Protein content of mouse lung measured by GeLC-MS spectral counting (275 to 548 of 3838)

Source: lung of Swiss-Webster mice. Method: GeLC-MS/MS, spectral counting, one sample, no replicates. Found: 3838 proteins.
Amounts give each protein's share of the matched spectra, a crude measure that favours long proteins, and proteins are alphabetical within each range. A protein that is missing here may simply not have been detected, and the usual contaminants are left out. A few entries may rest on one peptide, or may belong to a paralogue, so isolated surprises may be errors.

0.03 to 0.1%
2610301G19Rik (Protein KIAA1967 homolog); Aars (Alanyl-tRNA synthetase, cytoplasmic); Abca3 (Phospholipid-transporting ATPase ABCA3); Abcd3 (ATP-binding cassette sub-family D member 3); Acaa1a (3-ketoacyl-CoA thiolase A, peroxisomal); Acadvl (Very long-chain specific acyl-CoA dehydrogenase, mitochondrial); Acat1 (Acetyl-CoA acetyltransferase, mitochondrial); Aco1 (Cytoplasmic aconitate hydratase); Acsl1 (Long-chain-fatty-acid--CoA ligase 1); Acsl5 (Long-chain-fatty-acid--CoA ligase 5); Actn4 (Alpha-actinin-4); Actr2 (Actin-related protein 2); Actr3 (Actin-related protein 3); Ahsg (Alpha-2-HS-glycoprotein); AI314180 (Proteasome-associated protein ECM29 homolog).
Akap13 (A-kinase anchor protein 13); Akr1b3 (Aldose reductase); Alad (Delta-aminolevulinic acid dehydratase); Alcam (CD166 antigen); Aldh6a1 (Methylmalonate-semialdehyde/malonate-semialdehyde dehydrogenase [acylating], mitochondrial); Anp32a (Acidic leucine-rich nuclear phosphoprotein 32 family member A); Anxa4 (Annexin A4); Aox3 (Aldehyde oxidase 3); Ap1b1 (AP-1 complex subunit beta-1); Ap1g1 (AP-1 complex subunit gamma-1); Ap2a1 (AP-2 complex subunit alpha-1); Ap2a2 (AP-2 complex subunit alpha-2); Ap3b1 (AP-3 complex subunit beta-1); Ap3d1 (AP-3 complex subunit delta-1); Apeh (Acylamino-acid-releasing enzyme).
Apoa1 (Apolipoprotein A-I); Arfgef2 (Brefeldin A-inhibited guanine nucleotide-exchange protein 2); Arhgef1 (Rho guanine nucleotide exchange factor 1); Arpc2 (Actin-related protein 2/3 complex subunit 2); Atl3 (Atlastin-3); Atp1a3 (Sodium/potassium-transporting ATPase subunit alpha-3); Atp5h (ATP synthase subunit d, mitochondrial); Atp6v1a (V-type proton ATPase catalytic subunit A); Atp6v1b2 (V-type proton ATPase subunit B, brain isoform); Blvrb (Flavin reductase (NADPH)); C4b (Complement C4-B); Calm1 (Calmodulin-1); Canx (Calnexin); Capn1 (Calpain-1 catalytic subunit); Capns1 (Calpain small subunit 1).
Capza2 (F-actin-capping protein subunit alpha-2); Capzb (F-actin-capping protein subunit beta); Car3 (Carbonic anhydrase 3); Cav1 (Caveolin-1); Cbr1 (Carbonyl reductase [NADPH] 1); Cct2 (T-complex protein 1 subunit beta); Cct3 (T-complex protein 1 subunit gamma); Cct4 (T-complex protein 1 subunit delta); Cct7 (T-complex protein 1 subunit eta); Cct8 (T-complex protein 1 subunit theta); Cd36 (Platelet glycoprotein 4); Cd93 (Complement component C1q receptor); Cdc42bpb (Serine/threonine-protein kinase MRCK beta); Cdc42bpg (Serine/threonine-protein kinase MRCK gamma); Chi3l3 (Chitinase-3-like protein 3).
Ckap5 (Cytoskeleton-associated protein 5); Ckb (Creatine kinase B-type); Clic1 (Chloride intracellular channel protein 1); Clic5 (Chloride intracellular channel protein 5); Cndp2 (Cytosolic non-specific dipeptidase); Cnn1 (Calponin-1); Cnn2 (Calponin-2); Cnn3 (Calponin-3); Cobll1 (Cordon-bleu protein-like 1); COX2 (Cytochrome c oxidase subunit 2); Crip2 (Cysteine-rich protein 2); Cs (Citrate synthase, mitochondrial); Cse1l (Exportin-2); Ctsd (Cathepsin D); Cyb5r3 (NADH-cytochrome b5 reductase 3).
Cyfip2 (Cytoplasmic FMR1-interacting protein 2); Cyp4b1 (Cytochrome P450 4B1); Dars (Aspartyl-tRNA synthetase, cytoplasmic); Dennd4c (DENN domain-containing protein 4C); Dhx9 (ATP-dependent RNA helicase A); Dld (Dihydrolipoyl dehydrogenase, mitochondrial); Dnajc13 (DnaJ (Hsp40) homolog, subfamily C, member 13); Dnm1l (Dynamin-1-like protein); Dock4 (Dedicator of cytokinesis protein 4); Dock7 (Dedicator of cytokinesis protein 7); Dsp (Desmoplakin); Dync1i2 (Cytoplasmic dynein 1 intermediate chain 2); Ece1 (Endothelin-converting enzyme 1); Edc4 (Enhancer of mRNA-decapping protein 4); Eef1g (Elongation factor 1-gamma).
Eif3b (Eukaryotic translation initiation factor 3 subunit B); Eif3c (Eukaryotic translation initiation factor 3 subunit C); Eif4a1 (Eukaryotic initiation factor 4A-I); Eif4g3 (Eukaryotic translation initiation factor 4 gamma 3); Eif5a (Eukaryotic translation initiation factor 5A-1); Eno3 (Beta-enolase); Ephx1 (Epoxide hydrolase 1); Eppk1 (Epiplakin); Eps15 (Epidermal growth factor receptor substrate 15); Eps15l1 (Epidermal growth factor receptor substrate 15-like 1); Erap1 (Endoplasmic reticulum aminopeptidase 1); Etfa (Electron transfer flavoprotein subunit alpha, mitochondrial); Etfb (Electron transfer flavoprotein subunit beta); Fam120a (Constitutive coactivator of PPAR-gamma-like protein 1); Fam129a (Protein Niban).
Fam62b (Extended synaptotagmin-2); Farp1 (FERM, ARHGEF and pleckstrin domain-containing protein 1); Fbln5 (Fibulin-5); Fgg (Fibrinogen gamma chain); Fkbp1a (Peptidyl-prolyl cis-trans isomerase FKBP1A); Fkbp4 (Peptidyl-prolyl cis-trans isomerase FKBP4); Flnc (Filamin-C); Fn1 (Fibronectin); Fth1 (Ferritin heavy chain); Gart (Trifunctional purine biosynthetic protein adenosine-3); Gbf1 (Golgi-specific brefeldin A-resistance guanine nucleotide exchange factor 1); Gdi1 (Rab GDP dissociation inhibitor alpha); Gimap4 (GTPase IMAP family member 4); Gm14456 (Translationally-controlled tumor protein); Gm6180 (similar to Cofilin-1 (Cofilin, non-muscle isoform) isoform 1).
Gnai2 (Guanine nucleotide-binding protein G(i) subunit alpha-2); Gnb2l1 (Guanine nucleotide-binding protein subunit beta-2-like 1); Golga3 (Golgin subfamily A member 3); Got2 (Aspartate aminotransferase, mitochondrial); Gpd2 (Glycerol-3-phosphate dehydrogenase, mitochondrial); Gpi1 (Glucose-6-phosphate isomerase); Gstm1 (Glutathione S-transferase Mu 1); Gsto1 (Glutathione S-transferase omega-1); H6pd (GDH/6PGL endoplasmic bifunctional protein); Hadh (Hydroxyacyl-coenzyme A dehydrogenase, mitochondrial); Hc (Complement C5); Hip1 (Huntingtin-interacting protein 1); Hip1r (Huntingtin-interacting protein 1-related protein); Hk1 (Hexokinase-1); Hnrnpa2b1 (Heterogeneous nuclear ribonucleoproteins A2/B1).
Hnrnpa3 (Heterogeneous nuclear ribonucleoprotein A3); Hnrnpm (Heterogeneous nuclear ribonucleoprotein M); Hsd17b4 (Peroxisomal multifunctional enzyme type 2); Hspa4l (Heat shock 70 kDa protein 4L); Hspb1 (Heat shock protein beta-1); Htt (Huntingtin); Icam1 (Intercellular adhesion molecule 1); Idh1 (Isocitrate dehydrogenase [NADP] cytoplasmic); Igf2r (Cation-independent mannose-6-phosphate receptor); Ilk (Scaffold protein ILK); Ipo9 (Importin-9); Itga2 (Integrin alpha-2); Itga6 (Integrin alpha-6); Itgav (Integrin alpha-V); Itih1 (Inter-alpha-trypsin inhibitor heavy chain H1).
Itih2 (Inter-alpha-trypsin inhibitor heavy chain H2); Jup (Junction plakoglobin); Kank2 (KN motif and ankyrin repeat domain-containing protein 2); Khsrp (Far upstream element-binding protein 2); Krt19 (Keratin, type I cytoskeletal 19); Ktn1 (Kinectin); Lap3 (Cytosol aminopeptidase); Ldhb (L-lactate dehydrogenase B chain); Letm1 (Mitochondrial proton/calcium exchanger protein); Lgals1 (Galectin-1); Lims1 (LIM and senescent cell antigen-like-containing domain protein 1); LOC100044177 (Ezrin); LOC100044204 (Selenium-binding protein 1); LOC100046995 (Bifunctional purine biosynthesis protein PURH); Lonp1 (Lon protease homolog, mitochondrial).
Lpp (Lipoma-preferred partner homolog); Lrba (Lipopolysaccharide-responsive and beige-like anchor protein); Lrp2 (Low-density lipoprotein receptor-related protein 2); Lrpprc (Leucine-rich PPR motif-containing protein, mitochondrial); Lrrc16a (Leucine-rich repeat-containing protein 16A); Lta4h (Leukotriene A-4 hydrolase); Ltbp4 (Latent-transforming growth factor beta-binding protein 4); Lyz2 (Lysozyme C-2); Mapk1 (Mitogen-activated protein kinase 1); Mapt (Microtubule-associated protein tau); Mb (Myoglobin); Mcam (Cell surface glycoprotein MUC18); mCG_122533 (40S ribosomal protein SA); Mdh2 (Malate dehydrogenase, mitochondrial); Mrc1 (Macrophage mannose receptor 1).
Mrc2 (C-type mannose receptor 2); Mtap1b (Microtubule-associated protein 1B); Mvp (Major vault protein); Myl6 (Myosin light polypeptide 6); Myo18a (Unconventional myosin-XVIIIa); Myo1b (Unconventional myosin-Ib); Nbeal1 (neurobeachin like 1); Ndufs1 (NADH-ubiquinone oxidoreductase 75 kDa subunit, mitochondrial); Nedd4 (E3 ubiquitin-protein ligase NEDD4); Nes (Nestin); Nomo1 (BOS complex subunit NOMO1); Npepps (Puromycin-sensitive aminopeptidase); Nrd1 (Nardilysin); Nsf (Vesicle-fusing ATPase); Oat (Ornithine aminotransferase, mitochondrial).
Park7 (Parkinson disease protein 7 homolog); Pcbp1 (Poly(rC)-binding protein 1); Pcbp2 (Poly(rC)-binding protein 2); Pcca (Propionyl-CoA carboxylase alpha chain, mitochondrial); Pcdh1 (Protocadherin 1 isoform 2); Pebp1 (Phosphatidylethanolamine-binding protein 1); Pfas (Phosphoribosylformylglycinamidine synthase); Pfkm (ATP-dependent 6-phosphofructokinase, muscle type); Pgd (6-phosphogluconate dehydrogenase, decarboxylating); Phb (Prohibitin); Pi4ka (Phosphatidylinositol 4-kinase alpha); Plcb3 (1-phosphatidylinositol 4,5-bisphosphate phosphodiesterase beta-3); Plcg1 (1-phosphatidylinositol 4,5-bisphosphate phosphodiesterase gamma-1); Plg (Plasminogen); Plxna1 (Plexin-A1).
Plxnb2 (Plexin-B2); Pnp1 (Purine nucleoside phosphorylase); Pon3 (Serum paraoxonase/lactonase 3); Postn (Periostin); Ppia (Peptidyl-prolyl cis-trans isomerase A); Ppib (Peptidyl-prolyl cis-trans isomerase B); Ppl (Periplakin); Ppp2r1a (Serine/threonine-protein phosphatase 2A 65 kDa regulatory subunit A alpha isoform); Psma1 (Proteasome subunit alpha type-1); Psma2 (Proteasome subunit alpha type-2); Psmb1 (Proteasome subunit beta type-1); Psmb4 (Proteasome subunit beta type-4); Psme1 (Proteasome activator complex subunit 1); Psme2 (Proteasome activator complex subunit 2); Ptgfrn (Prostaglandin F2 receptor negative regulator).
Ptk2 (Focal adhesion kinase 1); Pygb (Glycogen phosphorylase, brain form); Rab11b (Ras-related protein Rab-11B); Rab14 (Ras-related protein Rab-14); Rab5c (Ras-related protein Rab-5C); Ralb (Ras-related protein Ral-B); Rap1a (Ras-related protein Rap-1A); Rars (Arginyl-tRNA synthetase, cytoplasmic); Rnh1 (Ribonuclease inhibitor); Rock1 (Rho-associated protein kinase 1); Rpl3 (Large ribosomal subunit protein uL3); Rras (Ras-related protein R-Ras); Rsu1 (Ras suppressor protein 1); Saps3 (Serine/threonine-protein phosphatase 6 regulatory subunit 3); Sdpr (Serum deprivation-response protein).
Sec23a (Protein transport protein Sec23A); Sec24c (Sec24 related gene family, member C); Serpinb6a (Serpin B6); Serpinh1 (Serpin H1); Sftpb (Pulmonary surfactant-associated protein B); Slc25a3 (Solute carrier family 25 member 3); Slc25a5 (ADP/ATP translocase 2); Stat1 (Signal transducer and activator of transcription 1); Stat3 (Signal transducer and activator of transcription 3); Stip1 (Stress-induced-phosphoprotein 1); Taldo1 (Transaldolase); Tars (Threonyl-tRNA synthetase, cytoplasmic); Tbcd (Tubulin-specific chaperone D); Tgm2 (Protein-glutamine gamma-glutamyltransferase 2); Thbs1 (Thrombospondin-1).
Tmem2 (Transmembrane protein 2); Tpi1 (Triosephosphate isomerase); Tpm4 (Tropomyosin alpha-4 chain); Trim28 (Transcription intermediary factor 1-beta); Trip11 (thyroid hormone receptor interactor 11); Try4 (Trypsin-4); Ttr (Transthyretin); Tuba1b (Tubulin alpha-1B chain); Tubb5 (Tubulin beta-5 chain); Ube2o ((E3-independent) E2 ubiquitin-conjugating enzyme UBE2O); Uqcrc1 (Cytochrome b-c1 complex subunit 1, mitochondrial); Uso1 (General vesicular transport factor p115); Vapa (Vesicle-associated membrane protein-associated protein A); Vdac1 (Non-selective voltage-gated ion channel VDAC1); Vdac2 (Non-selective voltage-gated ion channel VDAC2).
Vwf (von Willebrand factor); Wnk1 (Serine/threonine-protein kinase WNK1); Ywhaq (14-3-3 protein theta); Zyx (Zyxin).